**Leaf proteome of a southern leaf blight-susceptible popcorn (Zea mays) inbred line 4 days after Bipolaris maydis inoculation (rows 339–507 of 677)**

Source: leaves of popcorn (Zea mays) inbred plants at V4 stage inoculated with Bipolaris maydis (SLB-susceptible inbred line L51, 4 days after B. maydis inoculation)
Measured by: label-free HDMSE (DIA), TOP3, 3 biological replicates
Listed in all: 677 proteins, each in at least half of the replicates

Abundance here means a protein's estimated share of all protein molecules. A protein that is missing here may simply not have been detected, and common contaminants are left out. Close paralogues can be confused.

339. KH domain-containing protein (ZEAMMB73_Zm00001d053564)  680 ppm
340. Ribonucleoprotein (ZEAMMB73_Zm00001d049965)  670 ppm
341. Peroxidase (ZEAMMB73_Zm00001d046184)  670 ppm
342. Glutathione peroxidase (LOC100273297)  670 ppm
343. 14-3-3-like protein (ZEAMMB73_Zm00001d007446)  670 ppm
344. 14-3-3-like protein GF14-6 (GRF1_4)  660 ppm
345. Trigger factor (LOC100274034)  660 ppm
346. Ubiquitin-conjugating enzyme E2 variant 1C (LOC100279740)  650 ppm
347. 60S ribosomal protein L36 (LOC103504721)  650 ppm, detected in 2 of 3
348. UPF0426 protein chloroplastic (LOC100276454)  650 ppm
349. Fructose-1,6-bisphosphatase (ZEAMMB73_Zm00001d028562)  650 ppm
350. Adenylate kinase 4 (ZEAMMB73_Zm00001d044103)  640 ppm
351. Photosystem II protein D1 (psbA)  640 ppm
352. Large ribosomal subunit protein uL10 (RP-P0)  640 ppm
353. Cytochrome c (LOC100383938)  640 ppm
354. Nascent polypeptide-associated complex subunit beta (LOC105667212)  640 ppm
355. Probable 6-phosphogluconolactonase (LOC100285843)  630 ppm
356. Thylakoid lumenal protein TL20.3 chloroplastic (LOC100194053)  630 ppm
357. 40S ribosomal protein S18 (ZEAMMB73_Zm00001d013086)  630 ppm
358. Putative thioredoxin superfamily protein (LOC100280852)  620 ppm
359. Multiple organellar RNA editing factor 8 chloroplastic/mitochondrial (LOC100282986)  610 ppm
360. 50S ribosomal protein L6 (LOC100282171)  600 ppm
361. Alanine aminotransferase 2 mitochondrial (LOC100193705)  600 ppm
362. Polynucleotidyl transferase ribonuclease H-like superfamily protein (ZEAMMB73_Zm00001d011513)  590 ppm
363. Nascent polypeptide-associated complex subunit alpha-like protein 3 (ZEAMMB73_Zm00001d049830)  590 ppm
364. HMG-Y-related protein A (HMGIY2_0)  590 ppm
365. Chaperonin 60 subunit beta 2 chloroplastic (LOC542185)  590 ppm
366. 60S ribosomal protein L23 (ZEAMMB73_Zm00001d014073)  590 ppm
367. 40S ribosomal protein SA (LOC100282918)  590 ppm
368. Protein LHCP TRANSLOCATION DEFECT (LOC100277526)  590 ppm
369. PLASMODESMATA CALLOSE-BINDING PROTEIN 5 (ZEAMMB73_Zm00001d022242)  580 ppm
370. 60S ribosomal protein L3-1 (LOC100192516)  580 ppm
371. Peptidylprolyl isomerase (FKBP12)  580 ppm
372. RNA-binding protein CP33 chloroplastic (LOC100272318)  580 ppm
373. 60S ribosomal protein L6 (LOC100191612)  570 ppm
374. Translationally-controlled tumor protein-like protein (LOC103626513)  570 ppm
375. CDGSH iron-sulfur domain-containing protein NEET (LOC100280965)  570 ppm
376. Peptidyl-prolyl cis-trans isomerase CYP37 chloroplastic (LOC103647754)  570 ppm
377. Cysteine synthase (LOC100280321)  560 ppm
378. Ubiquitin receptor RAD23c (LOC100274222)  560 ppm
379. Peroxiredoxin-2F mitochondrial (PRXIIF)  560 ppm
380. 50S ribosomal protein L6 (RPL6_5)  560 ppm
381. Putative plastid-lipid-associated protein 4 chloroplastic (ZEAMMB73_Zm00001d033666)  540 ppm
382. Exoglucanase1 (LOC100191390)  540 ppm
383. Benzoxazinone synthesis9 (ZEAMMB73_Zm00001d031209)  540 ppm
384. Chaperonin (LOC100285797)  540 ppm
385. Uncharacterized protein (A0A1X7YIM9)  530 ppm
386. Glutathione S-transferase L2 chloroplastic (ZEAMMB73_Zm00001d047765)  530 ppm
387. 40S ribosomal protein S14 (LOC100192550)  530 ppm
388. CBS domain-containing protein CBSX1 chloroplastic (ZEAMMB73_Zm00001d004354)  520 ppm
389. Calvin cycle protein CP12-2 chloroplastic (LOC103634557)  520 ppm
390. Putative ATP synthase 24 kDa subunit mitochondrial (ZEAMMB73_Zm00001d015134)  520 ppm
391. Cytochrome B5 isoform D (LOC100216924)  520 ppm
392. SKP1-like protein 1A (ZEAMMB73_Zm00001d049230)  510 ppm
393. Outer envelope pore protein 24A chloroplastic (ZEAMMB73_Zm00001d034890)  510 ppm
394. 40S ribosomal protein S16 (RPS16A_1)  510 ppm
395. Stress-induced protein1 (ZEAMMB73_Zm00001d021901)  490 ppm
396. 60S ribosomal protein L35a-2 (ZEAMMB73_Zm00001d020201)  480 ppm, detected in 2 of 3
397. S-adenosylmethionine synthase (ZEAMMB73_Zm00001d010920)  480 ppm
398. Membrane-associated protein VIPP1 chloroplastic (LOC100191375)  480 ppm
399. Glutathione peroxidase (LOC100280060)  480 ppm
400. Adenosylhomocysteinase (ZEAMMB73_Zm00001d049239)  480 ppm, detected in 2 of 3
401. Glutathione peroxidase (GPX6_0)  470 ppm
402. Methyl-CpG-binding domain-containing protein 11 (ZEAMMB73_Zm00001d013667)  470 ppm
403. Actin-depolymerizing factor 3 (ADF3)  460 ppm
404. Pathogenesis-related protein3 (ZEAMMB73_Zm00001d048947)  460 ppm
405. PsbP domain-containing protein 1 chloroplastic (LOC100280179)  460 ppm
406. 14-3-3-like protein (LOC100285226)  450 ppm
407. 5-methyltetrahydropteroyltriglutamate--homocysteine methyltransferase 1 (LOC541942)  450 ppm, detected in 2 of 3
408. Beta-1,3-glucanase (glucA)  450 ppm
409. L-ascorbate peroxidase 3 peroxisomal (ZEAMMB73_Zm00001d053223)  450 ppm
410. Glutathione S-transferase GST 27 (LOC542632)  450 ppm
411. Peroxidase (ZEAMMB73_Zm00001d014341)  450 ppm
412. Phosphoenolpyruvate carboxylase 1 (PEP1)  440 ppm
413. Uncharacterized protein (LOC100275650)  440 ppm
414. 40S ribosomal protein S23-2 (ZEAMMB73_Zm00001d012978)  430 ppm
415. High mobility group box protein2 (ZEAMMB73_Zm00001d017555)  430 ppm
416. Lactoylglutathione lyase (LOC100280481)  430 ppm
417. Thylakoid lumenal 15.0 kDa protein 2 chloroplastic (ZEAMMB73_Zm00001d004392)  430 ppm
418. 40S ribosomal protein S15a (LOC100280177)  420 ppm, detected in 2 of 3
419. Thiol disulfide interchange protein txlA (ZEAMMB73_Zm00001d013184)  420 ppm
420. Multiple organellar RNA editing factor 9 chloroplastic (LOC100284899)  410 ppm
421. Aconitate hydratase (ZEAMMB73_Zm00001d049409)  410 ppm, detected in 2 of 3
422. NAD(P)H-quinone oxidoreductase subunit U chloroplastic (LOC103640914)  400 ppm
423. Bowman-Birk type bran trypsin inhibitor (LOC100284348)  400 ppm
424. Photosynthetic NDH subunit of lumenal location 1 chloroplastic (PNSL1)  400 ppm
425. Cytochrome b6 (petB)  400 ppm, detected in 2 of 3
426. Photosystem I reaction center subunit XI chloroplastic (ZEAMMB73_Zm00001d008706)  400 ppm
427. Heat shock 70 kDa protein 3 (LOC103650526)  390 ppm
428. Proteasome subunit alpha type (ZEAMMB73_Zm00001d048403)  390 ppm
429. Putative peptidyl-prolyl cis-trans isomerase family protein (LOC103634744)  390 ppm
430. 50S ribosomal protein L13 chloroplastic (ZEAMMB73_Zm00001d043465)  380 ppm
431. Hsp70-Hsp90 organizing protein 3 (LOC100501647)  380 ppm
432. Eukaryotic translation initiation factor 3 subunit J (LOC100283844)  380 ppm
433. Small ribosomal subunit protein uS7cz/uS7cy (rps7-A)  380 ppm
434. Ycf54-like protein (ycf54)  380 ppm
435. Carbonic anhydrase (ZEAMMB73_Zm00001d044096)  380 ppm
436. Large ribosomal subunit protein uL14c (rpl14)  370 ppm
437. Triose phosphate isomerase3 (ZEAMMB73_Zm00001d008619)  370 ppm
438. Early nodulin-like protein 2 (At4g27520_1)  370 ppm
439. Sec-independent protein translocase protein TATA, chloroplastic (TATA)  370 ppm
440. Cysteine synthase (P80608)  370 ppm
441. Uncharacterized protein (LOC100276451)  370 ppm
442. SOUL heme-binding family protein (ZEAMMB73_Zm00001d012378)  360 ppm
443. Soluble inorganic pyrophosphatase 2 (LOC100383920)  360 ppm
444. Histone H1 (ZEAMMB73_Zm00001d013066)  360 ppm
445. Chitinase2 (ZEAMMB73_Zm00001d036370)  360 ppm, detected in 2 of 3
446. Putative lactoylglutathione lyase chloroplastic (ZEAMMB73_Zm00001d015975)  350 ppm
447. Small ubiquitin-related modifier 2 (ZEAMMB73_Zm00001d012042)  350 ppm
448. Heat shock protein 90-2 (ZEAMMB73_Zm00001d020898)  350 ppm
449. LysM domain-containing GPI-anchored protein 2 (ZEAMMB73_Zm00001d027533)  350 ppm
450. cAMP-regulated phosphoprotein 19-related protein (ZEAMMB73_Zm00001d030934)  350 ppm
451. 40S ribosomal protein S9 (LOC100282862)  350 ppm
452. Malate dehydrogenase (ZEAMMB73_Zm00001d009640)  350 ppm
453. Calmodulin protein 2, touch-induced (ZEAMMB73_Zm00001d008573)  350 ppm
454. PsbP domain-containing protein 3 chloroplastic (PPD3_2)  350 ppm
455. Tsr2248 protein (LOC103625946)  350 ppm
456. Glycine-rich RNA-binding protein 2 (LOC100283778)  340 ppm
457. 2-Cys peroxiredoxin BAS1 chloroplastic (ZEAMMB73_Zm00001d050666)  340 ppm
458. Cysteine proteinases superfamily protein (ZEAMMB73_Zm00001d045226)  330 ppm
459. Protein P21 (pco103560(319))  330 ppm, detected in 2 of 3
460. Protein disulfide-isomerase (ZEAMMB73_Zm00001d049099)  330 ppm
461. Alpha-mannosidase (ZEAMMB73_Zm00001d007383)  330 ppm
462. OB-fold nucleic acid binding domain containing protein (LOC100280528)  330 ppm
463. Ferredoxin--nitrite reductase chloroplastic (LOC542264)  330 ppm
464. Peptidyl-prolyl cis-trans isomerase (ZEAMMB73_Zm00001d014732)  320 ppm
465. Endonuclease 2 (ZEAMMB73_Zm00001d008529)  320 ppm
466. Protein DJ-1 homolog D (ZEAMMB73_Zm00001d001881)  320 ppm
467. PDK regulatory protein1 (PDRP1_1)  320 ppm
468. Cold shock protein 2 (LOC100857032)  320 ppm
469. Putative pyridoxal 5'-phosphate synthase subunit PDX1.1 (PDX11_0)  310 ppm
470. Retrovirus-related Pol polyprotein LINE-1 (ZEAMMB73_Zm00001d039664)  310 ppm
471. Peptidylprolyl isomerase (ZEAMMB73_Zm00001d032127)  310 ppm
472. NADH-cytochrome b5 reductase-like protein (ZEAMMB73_Zm00001d039656)  310 ppm
473. Cytochrome b5 isoform E (ZEAMMB73_Zm00001d032442)  310 ppm
474. Elongation factor Tu (LOC100284040)  310 ppm
475. Osmotin-like protein (ZEAMMB73_Zm00001d041553)  310 ppm
476. DNA repair protein RAD23 (LOC100282762)  310 ppm
477. 40S ribosomal protein S27 (LOC542617)  300 ppm
478. 30S ribosomal protein 2, chloroplastic (PSRP2)  300 ppm
479. ABC transporter I family member 6 chloroplastic (LOC100273146)  300 ppm
480. 60S ribosomal protein L14-1 (LOC100192835)  300 ppm, detected in 2 of 3
481. Heat shock 70 kDa protein 6 chloroplastic (ZEAMMB73_Zm00001d041119)  300 ppm
482. Multifunctional fusion protein (A0A1X7YHF8)  290 ppm
483. 40S ribosomal protein S10-1 (ZEAMMB73_Zm00001d025413)  290 ppm
484. Phosphoglucomutase2 (ZEAMMB73_Zm00001d013428)  290 ppm
485. Dehydrin COR410 (ZEAMMB73_Zm00001d017547)  290 ppm
486. Mg-protoporphyrin IX chelatase (LOC732841)  290 ppm
487. Cytochrome c oxidase subunit 5b-2 mitochondrial (LOC100277708)  290 ppm
488. 2-C-methyl-D-erythritol 2,4-cyclodiphosphate synthase (LOC100284320)  290 ppm
489. Phosphoglycerate kinase (ZEAMMB73_Zm00001d043194)  290 ppm
490. Outer envelope membrane protein 7 (LOC103653993)  280 ppm
491. Porphobilinogen deaminase chloroplastic (ZEAMMB73_Zm00001d015366)  280 ppm
492. Heat shock 70 kDa protein (HSP70)  280 ppm
493. Zinc-binding protein (LOC100285866)  280 ppm
494. Malate dehydrogenase (ZEAMMB73_Zm00001d034241)  280 ppm
495. 30S ribosomal protein S1 (RPS1_1)  280 ppm
496. Peptidylprolyl isomerase (FKBP15-1)  280 ppm
497. Ribosomal protein L19 (LOC100274270)  270 ppm
498. Catalase (LOC542230)  270 ppm
499. 3-isopropylmalate dehydratase small subunit 2 (LOC100286245)  270 ppm
500. SHSP domain-containing protein (LOC100193370)  270 ppm
501. Fasciclin-like arabinogalactan protein 7 (ZEAMMB73_Zm00001d006009)  270 ppm
502. MFP1 attachment factor 1 (MAF1_3)  270 ppm
503. Glutamine synthetase, chloroplastic (GLN2)  260 ppm
504. Malate dehydrogenase (LOC100193663)  260 ppm
505. Acylpyruvase FAHD1, mitochondrial (ZEAMMB73_Zm00001d034739)  260 ppm
506. Cytochrome b6-f complex subunit 4 (petD)  260 ppm
507. Glutathione S-transferase (LOC541828)  260 ppm